Cer with a 14:0 acyl chain

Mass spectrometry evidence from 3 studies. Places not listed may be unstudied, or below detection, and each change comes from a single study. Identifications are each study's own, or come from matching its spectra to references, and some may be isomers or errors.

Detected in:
  blood plasma (Homo sapiens); 1 study
  epididymal adipose tissue (Mus musculus); 1 study
  liver (Mus musculus); 1 study
  skeletal muscle (Mus musculus); 1 study

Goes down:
  aged (112 weeks) vs young (8 weeks) — liver of male C57BL/6J mice — 1.7x (n=5)